Q08062, Malate dehydrogenase, cytoplasmic in Zea mays

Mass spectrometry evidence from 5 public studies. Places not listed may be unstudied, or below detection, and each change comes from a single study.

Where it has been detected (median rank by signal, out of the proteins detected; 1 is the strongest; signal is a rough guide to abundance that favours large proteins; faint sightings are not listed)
• root — no. 18 of 1000 (2 studies, 2 to 33)
• leaf — no. 31 of 1400 (2 studies, 3 to 59)
• callus — no. 140 of 1400 (1 study)
• embryo — no. 290 of 1700 (1 study)

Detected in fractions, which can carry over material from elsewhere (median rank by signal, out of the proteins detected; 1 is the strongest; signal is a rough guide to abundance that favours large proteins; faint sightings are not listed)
• root apoplast, apoplastic fluid — no. 37 of 1200 (1 study)
• root, soluble fraction — no. 77 of 1100 (1 study)

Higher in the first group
• callus induced from immature embryo (one month) vs immature embryo, in callus induced in culture from immature zygotic embryos of maize Tuxpeño VS-535 vs immature zygotic embryos of maize Tuxpeño VS-535: 1.7× (n=3)
• callus induced from mature embryo (one month) vs mature embryo, in callus induced in culture from mature zygotic embryos of maize Tuxpeño VS-535 vs mature zygotic embryos of maize Tuxpeño VS-535: 2.4× (n=3)

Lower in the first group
• mature embryo vs immature embryo, in mature zygotic embryos of maize Tuxpeño VS-535 vs immature zygotic embryos of maize Tuxpeño VS-535: 1.8× (n=3)